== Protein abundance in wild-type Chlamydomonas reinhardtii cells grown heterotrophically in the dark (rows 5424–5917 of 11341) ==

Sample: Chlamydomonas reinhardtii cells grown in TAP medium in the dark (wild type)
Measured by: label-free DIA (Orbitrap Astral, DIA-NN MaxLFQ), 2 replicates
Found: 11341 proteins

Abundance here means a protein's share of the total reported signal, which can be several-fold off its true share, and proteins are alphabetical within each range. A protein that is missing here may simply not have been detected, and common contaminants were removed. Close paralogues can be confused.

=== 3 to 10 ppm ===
gene	name
CHLRE_01g000800v5	Uncharacterized protein
CHLRE_01g001150v5	Uncharacterized protein
CHLRE_01g001664v5	Uncharacterized protein
CHLRE_01g001800v5	non-specific serine/threonine protein kinase
CHLRE_01g001950v5	Uncharacterized protein
CHLRE_01g003463v5	DNA mismatch repair proteins mutS family domain-containing protein
CHLRE_01g004157v5	TmcB/TmcC TPR repeats domain-containing protein
CHLRE_01g009800v5	Uncharacterized protein
CHLRE_01g010250v5	PPM-type phosphatase domain-containing protein
CHLRE_01g019100v5	Uncharacterized protein
CHLRE_01g020050v5	Uncharacterized protein
CHLRE_01g021350v5	Uncharacterized protein
CHLRE_01g025100v5	Uncharacterized protein
CHLRE_01g027350v5	tRNA/rRNA methyltransferase SpoU type domain-containing protein
CHLRE_01g028400v5	MYND-type domain-containing protein
CHLRE_01g028423v5	Aromatic-L-amino-acid decarboxylase
CHLRE_01g029000v5	Methyltransferase domain-containing protein
CHLRE_01g029900v5	ABC transporter domain-containing protein
CHLRE_01g031450v5	Uncharacterized protein
CHLRE_01g034800v5	Uncharacterized protein
CHLRE_01g037150v5	CBS domain-containing protein
CHLRE_01g037650v5	Uncharacterized protein
CHLRE_01g040200v5	non-specific serine/threonine protein kinase
CHLRE_01g040350v5	DNA mismatch repair proteins mutS family domain-containing protein
CHLRE_01g041256v5	Uncharacterized protein
CHLRE_01g045350v5	Flagellar associated protein
CHLRE_01g047850v5	Aminotransferase class I/classII large domain-containing protein
CHLRE_01g048000v5	Uncharacterized protein
CHLRE_01g052350v5	50S ribosomal protein L20
CHLRE_01g053900v5	Transglutaminase-like domain-containing protein
CHLRE_01g054100v5	Uncharacterized protein
CHLRE_02g073250v5	TFIIS central domain-containing protein
CHLRE_02g074511v5	K Homology domain-containing protein
CHLRE_02g074700v5	Uncharacterized protein
CHLRE_02g075100v5	Uncharacterized protein
CHLRE_02g075550v5	Essential protein Yae1 N-terminal domain-containing protein
CHLRE_02g076150v5	Uncharacterized protein
CHLRE_02g082700v5	Uncharacterized protein
CHLRE_02g083550v5	FAD-binding domain-containing protein
CHLRE_02g092100v5	Uncharacterized protein
CHLRE_02g092650v5	Uncharacterized protein
CHLRE_02g092800v5	Uncharacterized protein
CHLRE_02g094500v5	30S ribosomal protein S21
CHLRE_02g094750v5	Uncharacterized protein
CHLRE_02g097450v5	7,8-dihydroneopterin aldolase
CHLRE_02g103800v5	TIR domain-containing protein
CHLRE_02g104850v5	Uncharacterized protein
CHLRE_02g105450v5	Uncharacterized protein
CHLRE_02g108100v5	Peptidase M28 domain-containing protein
CHLRE_02g108800v5	J domain-containing protein
CHLRE_02g109100v5	Phosphodiesterase
CHLRE_02g109250v5	Radical SAM core domain-containing protein
CHLRE_02g109683v5	BHLH domain-containing protein
CHLRE_02g111650v5	SPX domain-containing protein
CHLRE_02g112850v5	FAD-binding domain-containing protein
CHLRE_02g113752v5	Uncharacterized protein
CHLRE_02g114050v5	Uncharacterized protein
CHLRE_02g116300v5	Spt4/RpoE2 zinc finger domain-containing protein
CHLRE_02g146200v5	RRM domain-containing protein
CHLRE_02g147000v5	DUF6816 domain-containing protein
CHLRE_02g147800v5	CRAL-TRIO domain-containing protein
CHLRE_03g143907v5	Histone acetyltransferase
CHLRE_03g144827v5	GCK domain-containing protein
CHLRE_03g145587v5	Thiol-disulphide oxidoreductase DCC
CHLRE_03g145827v5	Peptidase S8/S53 domain-containing protein
CHLRE_03g146127v5	Cilia-and flagella-associated protein 96
CHLRE_03g150600v5	ABC1 atypical kinase-like domain-containing protein
CHLRE_03g150850v5	RBR-type E3 ubiquitin transferase
CHLRE_03g151600v5	Uncharacterized protein
CHLRE_03g159500v5	Uncharacterized protein
CHLRE_03g160450v5	Katanin p80 WD40 repeat-containing subunit B1 homolog
CHLRE_03g161750v5	Uncharacterized protein
CHLRE_03g162100v5	protein-L-isoaspartate(D-aspartate) O-methyltransferase
CHLRE_03g164150v5	ABC transporter domain-containing protein
CHLRE_03g164550v5	Bola-like protein
CHLRE_03g165215v5	Ubiquitin-like modifier-activating enzyme ATG7
CHLRE_03g167450v5	Fe2OG dioxygenase domain-containing protein
CHLRE_03g169250v5	Fe2OG dioxygenase domain-containing protein
CHLRE_03g172100v5	Peptide deformylase
CHLRE_03g175700v5	CobW C-terminal domain-containing protein
CHLRE_03g175850v5	DNA-(apurinic or apyrimidinic site) endonuclease
CHLRE_03g176200v5	Uncharacterized protein
CHLRE_03g178550v5	RING-type E3 ubiquitin transferase
CHLRE_03g181350v5	Mitochondrial ribosomal protein L17
CHLRE_03g181400v5	aminodeoxychorismate synthase
CHLRE_03g182100v5	Uncharacterized protein
CHLRE_03g182750v5	Phospholipase B-like
CHLRE_03g184750v5	rRNA-processing protein FYV7
CHLRE_03g188700v5	Plastid lipid-associated protein/fibrillin conserved domain-containing protein
CHLRE_03g188950v5	carnosine N-methyltransferase
CHLRE_03g189100v5	PH domain-containing protein
CHLRE_03g190750v5	Thymidylate kinase
CHLRE_03g193300v5	Uncharacterized protein
CHLRE_03g196050v5	B9 domain-containing protein 2
CHLRE_03g196100v5	Uncharacterized protein
CHLRE_03g196200v5	Dienelactone hydrolase domain-containing protein
CHLRE_03g196400v5	Enhancer of polycomb-like protein
CHLRE_03g202561v5	PFU domain-containing protein
CHLRE_03g204050v5	EGF-like domain-containing protein
CHLRE_03g204450v5	4Fe-4S ferredoxin-type domain-containing protein
CHLRE_03g204600v5	Uncharacterized protein
CHLRE_03g204602v5	Uncharacterized protein
CHLRE_03g204689v5	Phosphodiesterase
CHLRE_03g205809v5	5'-3' exonuclease domain-containing protein
CHLRE_03g211521v5	UspA domain-containing protein
CHLRE_04g211900v5	EGF-like domain-containing protein
CHLRE_04g213761v5	Uncharacterized protein
CHLRE_04g214750v5	V-SNARE coiled-coil homology domain-containing protein
CHLRE_04g215950v5	Uncharacterized protein
CHLRE_04g216000v5	Uncharacterized protein
CHLRE_04g217150v5	Uncharacterized protein
CHLRE_04g217922v5	RING-type E3 ubiquitin transferase
CHLRE_04g217946v5	8-oxo-dGTP diphosphatase
CHLRE_04g218350v5	Uncharacterized protein
CHLRE_04g219350v5	Glycerophosphodiester phosphodiesterase
CHLRE_04g219450v5	Rieske domain-containing protein
CHLRE_04g220800v5	Uncharacterized protein
CHLRE_04g222300v5	CID domain-containing protein
CHLRE_04g225700v5	Mediator complex subunit 8
CHLRE_04g228800v5	Protein kinase domain-containing protein
CHLRE_04g231614v5	Disease resistance R13L4/SHOC-2-like LRR domain-containing protein
CHLRE_04g233302v5	ATP-grasp domain-containing protein
CHLRE_05g232300v5	MYND-type domain-containing protein
CHLRE_05g232600v5	Peptidase M11 gametolysin domain-containing protein
CHLRE_05g234644v5	Uncharacterized protein
CHLRE_05g234645v5	Cation/H+ exchanger transmembrane domain-containing protein
CHLRE_05g235750v5	DNA mismatch repair protein
CHLRE_05g236100v5	Uncharacterized protein
CHLRE_05g237950v5	Uncharacterized protein
CHLRE_05g240150v5	E2 ubiquitin-conjugating enzyme
CHLRE_05g241636v5	BHLH domain-containing protein
CHLRE_05g242178v5	glycerophosphodiester phosphodiesterase
CHLRE_05g246377v5	Adenosine deaminase domain-containing protein
CHLRE_05g246552v5	Protein kinase domain-containing protein
CHLRE_05g248000v5	Uncharacterized protein
CHLRE_05g248250v5	3-dehydroquinate synthase
CHLRE_06g249900v5	adenylate kinase
CHLRE_06g250750v5	ubiquitinyl hydrolase 1
CHLRE_06g252350v5	Uncharacterized protein
CHLRE_06g258150v5	Uncharacterized protein
CHLRE_06g258226v5	Glycoside hydrolase family 42 N-terminal domain-containing protein
CHLRE_06g262300v5	PPIase cyclophilin-type domain-containing protein
CHLRE_06g264500v5	RRM domain-containing protein
CHLRE_06g270150v5	Uncharacterized protein
CHLRE_06g270350v5	Beta-amylase
CHLRE_06g270600v5	Uncharacterized protein
CHLRE_06g271000v5	Uncharacterized protein
CHLRE_06g273450v5	Uncharacterized protein
CHLRE_06g274950v5	BEACH domain-containing protein
CHLRE_06g277750v5	BACK domain-containing protein
CHLRE_06g278104v5	Uncharacterized protein
CHLRE_06g278127v5	Uncharacterized protein
CHLRE_06g278144v5	PsbP C-terminal domain-containing protein
CHLRE_06g278223v5	Uncharacterized protein
CHLRE_06g278234v5	WW domain-containing protein
CHLRE_06g278269v5	Sister chromatid cohesion protein
CHLRE_06g278900v5	Uncharacterized protein
CHLRE_06g280450v5	Uncharacterized protein
CHLRE_06g282251v5	MYND-type domain-containing protein
CHLRE_06g282400v5	Uncharacterized protein
CHLRE_06g282600v5	Uncharacterized protein
CHLRE_06g283100v5	Uncharacterized protein
CHLRE_06g283550v5	Caltractin
CHLRE_06g290250v5	Uncharacterized protein
CHLRE_06g292800v5	E2 ubiquitin-conjugating enzyme
CHLRE_06g297800v5	VIT domain-containing protein
CHLRE_06g298850v5	Uncharacterized protein
CHLRE_06g301050v5	ADP-ribosylation factor-like protein 13B
CHLRE_06g301650v5	Uncharacterized protein
CHLRE_06g301850v5	Uncharacterized protein
CHLRE_06g302900v5	Arf-GAP domain-containing protein
CHLRE_06g303600v5	Uncharacterized protein
CHLRE_06g304550v5	Exonuclease domain-containing protein
CHLRE_06g304750v5	Arf-GAP domain-containing protein
CHLRE_06g305000v5	Uncharacterized protein
CHLRE_06g307551v5	Uncharacterized protein
CHLRE_06g310950v5	FAD dependent oxidoreductase domain-containing protein
CHLRE_07g312050v5	FAD dependent oxidoreductase domain-containing protein
CHLRE_07g313550v5	GPI inositol-deacylase
CHLRE_07g314450v5	Uncharacterized protein
CHLRE_07g314950v5	DNA-directed RNA polymerase III subunit RPC6
CHLRE_07g316100v5	Trs120/TRAPPC9 N-terminal domain-containing protein
CHLRE_07g317450v5	Uncharacterized protein
CHLRE_07g318950v5	C2 domain-containing protein
CHLRE_07g319320v5	Tryptophan synthase beta chain-like PALP domain-containing protein
CHLRE_07g321100v5	glycerol kinase
CHLRE_07g321550v5	BZIP domain-containing protein
CHLRE_07g322500v5	Uncharacterized protein
CHLRE_07g327150v5	JmjC domain-containing protein
CHLRE_07g328075v5	Uncharacterized protein
CHLRE_07g329400v5	Methyltransferase domain-containing protein
CHLRE_07g329850v5	Protein kinase domain-containing protein
CHLRE_07g329900v5	histidine kinase
CHLRE_07g332851v5	Selenoprotein F/M domain-containing protein
CHLRE_07g336600v5	alpha-1,2-Mannosidase
CHLRE_07g337200v5	Uncharacterized protein
CHLRE_07g338150v5	RRM domain-containing protein
CHLRE_07g340150v5	Uncharacterized protein
CHLRE_07g340750v5	Exonuclease domain-containing protein
CHLRE_07g346750v5	Pseudouridine synthase RsuA/RluA-like domain-containing protein
CHLRE_07g348900v5	Uncharacterized protein
CHLRE_07g349050v5	MIF4G domain-containing protein
CHLRE_07g353150v5	Uncharacterized protein
CHLRE_07g354551v5	Abnormal spindle-like microcephaly-associated protein ASH domain-containing protein
CHLRE_07g356250v5	Cytochrome P450
CHLRE_07g357450v5	Uncharacterized protein
CHLRE_08g358200v5	Protein kinase domain-containing protein
CHLRE_08g358557v5	Uncharacterized protein
CHLRE_08g358559v5	Uncharacterized protein
CHLRE_08g359850v5	Enkurin domain-containing protein
CHLRE_08g361250v5	Uncharacterized protein
CHLRE_08g362100v5	PAS domain-containing protein
CHLRE_08g362700v5	Methyltransferase type 11 domain-containing protein
CHLRE_08g363837v5	DNA-directed DNA polymerase family A palm domain-containing protein
CHLRE_08g364151v5	Pherophorin domain-containing protein
CHLRE_08g369150v5	ABC1 atypical kinase-like domain-containing protein
CHLRE_08g370401v5	Cyclin N-terminal domain-containing protein
CHLRE_08g372400v5	E2 ubiquitin-conjugating enzyme
CHLRE_08g373346v5	Glycosyl transferase CAP10 domain-containing protein
CHLRE_08g375050v5	Uncharacterized protein
CHLRE_08g375250v5	Small ribosomal subunit protein uS19c
CHLRE_08g375450v5	Uncharacterized protein
CHLRE_08g376300v5	Uncharacterized protein
CHLRE_08g376850v5	Uncharacterized protein
CHLRE_08g377450v5	Importin N-terminal domain-containing protein
CHLRE_08g377850v5	Uncharacterized protein
CHLRE_08g379450v5	beta-galactosidase
CHLRE_08g380000v5	Sulfatase-modifying factor enzyme-like domain-containing protein
CHLRE_08g382590v5	Actin-related protein 6
CHLRE_08g385050v5	mitogen-activated protein kinase
CHLRE_08g385700v5	Gamma-soluble NSF attachment protein
CHLRE_09g386143v5	Uncharacterized protein
CHLRE_09g386350v5	Transcription elongation factor
CHLRE_09g387100v5	AMP-activated protein kinase glycogen-binding domain-containing protein
CHLRE_09g387300v5	Pinin/SDK/MemA protein domain-containing protein
CHLRE_09g387550v5	PH domain-containing protein
CHLRE_09g387689v5	Flagellar associated protein
CHLRE_09g388689v5	Protein kinase domain-containing protein
CHLRE_09g389208v5	Uncharacterized protein
CHLRE_09g389400v5	FAD-dependent oxidoreductase 2 FAD binding domain-containing protein
CHLRE_09g389750v5	C2H2-type domain-containing protein
CHLRE_09g389900v5	K Homology domain-containing protein
CHLRE_09g391912v5	Uncharacterized protein
CHLRE_09g392356v5	Uncharacterized protein
CHLRE_09g392800v5	Uncharacterized protein
CHLRE_09g393551v5	WW domain-containing protein
CHLRE_09g394139v5	Uncharacterized protein
CHLRE_09g394510v5	CBM20 domain-containing protein
CHLRE_09g395028v5	Mce/MlaD domain-containing protein
CHLRE_09g395500v5	TOG domain-containing protein
CHLRE_09g395750v5	ABC transporter domain-containing protein
CHLRE_09g395917v5	N-acetyltransferase domain-containing protein
CHLRE_09g396250v5	phytol kinase
CHLRE_09g396900v5	NAD(+) diphosphatase
CHLRE_09g397586v5	Protein kinase domain-containing protein
CHLRE_09g397993v5	Flagellar associated protein
CHLRE_09g398215v5	Translation initiation factor 3 C-terminal domain-containing protein
CHLRE_09g398252v5	Uncharacterized protein
CHLRE_09g400775v5	Core domain-containing protein
CHLRE_09g400812v5	TATA element modulatory factor 1 TATA binding domain-containing protein
CHLRE_09g401050v5	Right handed beta helix domain-containing protein
CHLRE_09g401400v5	Uncharacterized protein
CHLRE_09g401650v5	Uncharacterized protein
CHLRE_09g401663v5	rRNA biogenesis protein RRP36
CHLRE_09g401738v5	Magnesium-dependent phosphatase-1
CHLRE_09g402100v5	Uncharacterized protein
CHLRE_09g402923v5	SGNH hydrolase-type esterase domain-containing protein
CHLRE_09g407100v5	S5 DRBM domain-containing protein
CHLRE_09g407850v5	Uncharacterized protein
CHLRE_09g411751v5	Uncharacterized protein
CHLRE_09g411800v5	Uncharacterized protein
CHLRE_09g413600v5	Uncharacterized protein
CHLRE_09g413650v5	Uncharacterized protein
CHLRE_09g414250v5	Alpha-1,3-glucosyltransferase
CHLRE_09g414300v5	Nucleotide-diphospho-sugar transferase domain-containing protein
CHLRE_09g415200v5	MI domain-containing protein
CHLRE_09g415300v5	Glycosyl transferase CAP10 domain-containing protein
CHLRE_09g415450v5	Kinesin-like protein
CHLRE_09g416950v5	MAP kinase phosphatase 1
CHLRE_10g420850v5	SRCR domain-containing protein
CHLRE_10g421400v5	MYND-type domain-containing protein
CHLRE_10g422201v5	HMA domain-containing protein
CHLRE_10g424550v5	Uncharacterized protein
CHLRE_10g426500v5	Uncharacterized protein
CHLRE_10g427200v5	Uncharacterized protein
CHLRE_10g427400v5	Uncharacterized protein
CHLRE_10g428100v5	tRNA (guanine(26)-N(2))-dimethyltransferase
CHLRE_10g429601v5	TatD related DNase
CHLRE_10g429880v5	ARID domain-containing protein
CHLRE_10g431150v5	Centrosomal protein of 104 kDa
CHLRE_10g431350v5	Patatin
CHLRE_10g431650v5	NAD(+) kinase
CHLRE_10g431700v5	Uncharacterized protein
CHLRE_10g435350v5	Uncharacterized protein
CHLRE_10g439050v5	Mitochondrial carrier protein
CHLRE_10g440350v5	Uncharacterized protein
CHLRE_10g440750v5	DNA topoisomerase 2
CHLRE_10g441550v5	CNNM transmembrane domain-containing protein
CHLRE_10g441800v5	HTH HARE-type domain-containing protein
CHLRE_10g442250v5	Uncharacterized protein
CHLRE_10g442650v5	DNA helicase
CHLRE_10g443100v5	SET domain-containing protein
CHLRE_10g444450v5	WW domain-containing protein
CHLRE_10g448000v5	Uncharacterized protein
CHLRE_10g448900v5	Uncharacterized protein
CHLRE_10g462750v5	Elongator complex protein 2
CHLRE_10g463450v5	Uncharacterized protein
CHLRE_10g466300v5	Uncharacterized protein
CHLRE_11g467538v5	Uncharacterized protein
CHLRE_11g467563v5	CRAL-TRIO domain-containing protein
CHLRE_11g467574v5	CTLH domain-containing protein
CHLRE_11g467591v5	G-patch domain-containing protein
CHLRE_11g467607v5	Protein kinase domain-containing protein
CHLRE_11g467673v5	PDEase domain-containing protein
CHLRE_11g467681v5	PX domain-containing protein
CHLRE_11g467900v5	O-methyltransferase
CHLRE_11g468800v5	Pherophorin domain-containing protein
CHLRE_11g469600v5	histone deacetylase
CHLRE_11g476450v5	SAM-dependent MTase RsmB/NOP-type domain-containing protein
CHLRE_11g481115v5	C2H2-type domain-containing protein
CHLRE_12g485950v5	JmjC domain-containing protein
CHLRE_12g486650v5	Uncharacterized protein
CHLRE_12g488550v5	Methyltransferase FkbM domain-containing protein
CHLRE_12g493350v5	Uncharacterized protein
CHLRE_12g496900v5	HNH nuclease domain-containing protein
CHLRE_12g498050v5	Cleavage and polyadenylation specificity factor
CHLRE_12g501600v5	BZIP domain-containing protein
CHLRE_12g502700v5	Protein FAM184A/B N-terminal domain-containing protein
CHLRE_12g503950v5	CRAL-TRIO domain-containing protein
CHLRE_12g507250v5	DIS3-like exonuclease 1
CHLRE_12g508700v5	Glycosyl transferase 64 domain-containing protein
CHLRE_12g509850v5	Uncharacterized protein
CHLRE_12g509900v5	Uncharacterized protein
CHLRE_12g510034v5	Uncharacterized protein
CHLRE_12g511600v5	UDENN domain-containing protein
CHLRE_12g512250v5	HRDC domain-containing protein
CHLRE_12g514700v5	AB hydrolase-1 domain-containing protein
CHLRE_12g515250v5	FPL domain-containing protein
CHLRE_12g519150v5	RING-type E3 ubiquitin transferase
CHLRE_12g523050v5	1-phosphatidylinositol-3-phosphate 5-kinase
CHLRE_12g523100v5	Probable magnesium transporter
CHLRE_12g525050v5	RecF/RecN/SMC N-terminal domain-containing protein
CHLRE_12g527100v5	ABC transporter domain-containing protein
CHLRE_12g527650v5	Uncharacterized protein
CHLRE_12g528050v5	Uncharacterized protein
CHLRE_12g529450v5	Dynamin-type G domain-containing protein
CHLRE_12g529550v5	Aurora kinase
CHLRE_12g530934v5	Uncharacterized protein
CHLRE_12g530950v5	Patatin
CHLRE_12g532200v5	AB hydrolase-1 domain-containing protein
CHLRE_12g536450v5	Uncharacterized protein
CHLRE_12g537850v5	CCB2
CHLRE_12g538200v5	RWD domain-containing protein
CHLRE_12g541450v5	Ysc84 actin-binding domain-containing protein
CHLRE_12g541750v5	Amine oxidase domain-containing protein
CHLRE_12g543902v5	glycerol kinase
CHLRE_12g546350v5	Probable magnesium transporter
CHLRE_12g547302v5	Pyrrolo-quinoline quinone repeat domain-containing protein
CHLRE_12g547450v5	VPS9 domain-containing protein
CHLRE_12g548350v5	Uncharacterized protein
CHLRE_12g548650v5	Uncharacterized protein
CHLRE_12g549427v5	B12-dependent ribonucleotide reductase insertion domain-containing protein
CHLRE_12g550650v5	50S ribosomal protein L14
CHLRE_12g553750v5	RRM domain-containing protein
CHLRE_12g554100v5	Uncharacterized protein
CHLRE_12g558850v5	Uncharacterized protein
CHLRE_12g560400v5	J domain-containing protein
CHLRE_13g567363v5	Uncharacterized protein
CHLRE_13g580300v5	Uncharacterized protein
CHLRE_13g580450v5	BTB domain-containing protein
CHLRE_13g580900v5	Serine/threonine-protein kinase RIO1
CHLRE_13g584100v5	Protein kinase domain-containing protein
CHLRE_13g584450v5	Leucine-rich repeat-containing N-terminal plant-type domain-containing protein
CHLRE_13g584500v5	Uncharacterized protein
CHLRE_13g587450v5	Methenyltetrahydrofolate synthase domain-containing protein
CHLRE_13g588850v5	O-fucosyltransferase family protein
CHLRE_13g602600v5	Uncharacterized protein
CHLRE_13g603950v5	PPIase cyclophilin-type domain-containing protein
CHLRE_13g605850v5	Uncharacterized protein
CHLRE_13g606500v5	CHCH domain-containing protein
CHLRE_14g612000v5	Protein kinase domain-containing protein
CHLRE_14g613450v5	TsaA-like domain-containing protein
CHLRE_14g613800v5	Uncharacterized protein
CHLRE_14g613900v5	Cyclin-like domain-containing protein
CHLRE_14g614750v5	N-acetyltransferase domain-containing protein
CHLRE_14g614800v5	Uncharacterized protein
CHLRE_14g617050v5	Uncharacterized protein
CHLRE_14g617300v5	Signal peptide peptidase
CHLRE_14g618300v5	Uncharacterized protein
CHLRE_14g618700v5	Small ribosomal subunit protein uS7 domain-containing protein
CHLRE_14g618860v5	Uncharacterized protein
CHLRE_14g619950v5	GCK domain-containing protein
CHLRE_14g622750v5	Thiol-disulfide oxidoreductase DCC
CHLRE_14g622900v5	Uncharacterized protein
CHLRE_14g625850v5	Peptidase M11 gametolysin domain-containing protein
CHLRE_14g626250v5	Uncharacterized protein
CHLRE_14g627000v5	Uncharacterized protein
CHLRE_14g627800v5	ACB domain-containing protein
CHLRE_14g630500v5	tRNA-intron lyase
CHLRE_14g630871v5	CobW C-terminal domain-containing protein
CHLRE_14g633950v5	Uncharacterized protein
CHLRE_15g634600v5	Uncharacterized protein
CHLRE_15g634950v5	Protein kinase domain-containing protein
CHLRE_15g637050v5	Uncharacterized protein
CHLRE_15g639100v5	Uncharacterized protein
CHLRE_15g641875v5	Methyltransferase type 11 domain-containing protein
CHLRE_16g648850v5	Uncharacterized protein
CHLRE_16g649200v5	Plastid lipid-associated protein/fibrillin conserved domain-containing protein
CHLRE_16g649466v5	Sodium/calcium exchanger membrane region domain-containing protein
CHLRE_16g653550v5	Uncharacterized protein
CHLRE_16g654350v5	C2H2-type domain-containing protein
CHLRE_16g654600v5	Pherophorin domain-containing protein
CHLRE_16g656500v5	Phospholipid-transporting ATPase
CHLRE_16g657800v5	Carotenoid oxygenase
CHLRE_16g659200v5	Cytochrome P450
CHLRE_16g660000v5	GDT1 family protein
CHLRE_16g661150v5	Beta-carotene isomerase D27-like C-terminal domain-containing protein
CHLRE_16g661400v5	Uncharacterized protein
CHLRE_16g662450v5	PPPDE domain-containing protein
CHLRE_16g663350v5	Uncharacterized protein
CHLRE_16g665450v5	MIR domain-containing protein
CHLRE_16g665850v5	Uncharacterized protein
CHLRE_16g668100v5	Methyltransferase type 12 domain-containing protein
CHLRE_16g669500v5	Protein kinase domain-containing protein
CHLRE_16g670250v5	B30.2/SPRY domain-containing protein
CHLRE_16g671100v5	COP9 signalosome complex subunit 3
CHLRE_16g672250v5	Purple acid phosphatase
CHLRE_16g674650v5	Isochorismatase-like domain-containing protein
CHLRE_16g678600v5	Glycosyltransferase 61 catalytic domain-containing protein
CHLRE_16g678808v5	Uncharacterized protein
CHLRE_16g680050v5	Transcription factor CBF/NF-Y/archaeal histone domain-containing protein
CHLRE_16g682369v5	P-type Cu(+) transporter
CHLRE_16g682550v5	Ricin B lectin domain-containing protein
CHLRE_16g682750v5	Uncharacterized protein
CHLRE_16g684050v5	U5 small nuclear ribonucleoprotein TSSC4
CHLRE_16g684950v5	Uncharacterized protein
CHLRE_16g687117v5	Uncharacterized protein
CHLRE_16g688190v5	Importin N-terminal domain-containing protein
CHLRE_16g688350v5	Uncharacterized protein
CHLRE_16g690250v5	tRNA pseudouridine(55) synthase
CHLRE_16g692650v5	Peptidase S9 prolyl oligopeptidase catalytic domain-containing protein
CHLRE_17g696600v5	FAD-dependent oxidoreductase 2 FAD-binding domain-containing protein
CHLRE_17g699300v5	Uncharacterized protein
CHLRE_17g699950v5	Uncharacterized protein
CHLRE_17g701100v5	Carbohydrate kinase PfkB domain-containing protein
CHLRE_17g702600v5	Protein kinase domain-containing protein
CHLRE_17g704550v5	Uncharacterized protein
CHLRE_17g705300v5	Pherophorin domain-containing protein
CHLRE_17g707300v5	Phospholipid/glycerol acyltransferase domain-containing protein
CHLRE_17g713800v5	Plastid lipid-associated protein/fibrillin conserved domain-containing protein
CHLRE_17g713850v5	serine O-acetyltransferase
CHLRE_17g719250v5	CNNM transmembrane domain-containing protein
CHLRE_17g719500v5	Amine oxidase domain-containing protein
CHLRE_17g720750v5	Polymerase nucleotidyl transferase domain-containing protein
CHLRE_17g725200v5	MDR-like ABC transporter
CHLRE_17g726150v5	AAA+ ATPase domain-containing protein
CHLRE_17g726700v5	AMP-dependent synthetase/ligase domain-containing protein
CHLRE_17g727650v5	Uncharacterized protein
CHLRE_17g728300v5	Calpain catalytic domain-containing protein
CHLRE_17g728850v5	Uncharacterized protein
CHLRE_17g729000v5	Uncharacterized protein
CHLRE_17g732250v5	Uncharacterized protein
CHLRE_17g735950v5	Uncharacterized protein
CHLRE_17g738250v5	Alkyl transferase
CHLRE_17g738751v5	Uncharacterized protein
CHLRE_17g739850v5	Dynein axonemal assembly factor 11-like CS domain-containing protein
CHLRE_17g741050v5	Uncharacterized protein
CHLRE_17g742700v5	SET domain-containing protein
CHLRE_17g745297v5	Uncharacterized protein
Cre01.g800135_4532.1.p	
Cre02.g109950_4532.1.p	
Cre02.g800195_4532.1.p	
Cre03.g169500_4532.1.p	
Cre03.g800279_4532.1.p	
Cre03.g800287_4532.1.p	
Cre03.g800348_4532.1.p	
Cre03.g800414_4532.1.p	
Cre06.g800632_4532.1.p	
Cre06.g800648_4532.1.p	
Cre08.g800890_4532.1.p	
Cre08.g800895_4532.1.p	
Cre08.g800896_4532.1.p	
Cre09.g387150_4532.1.p	
Cre10.g446400_4532.1.p	
Cre12.g801411_4532.1.p	
Cre12.g801494_4532.1.p	
Cre13.g801543_4532.1.p	
Cre15.g801717_4532.1.p	
Cre15.g801723_4532.1.p	
Cre16.g801865_4532.1.p	
Cre17.g701250_4532.1.p	
Cre17.g802093_4532.1.p	
CreMt.g802343_4532.1.p	
ODA7	Leucine-rich repeat-containing protein ODA7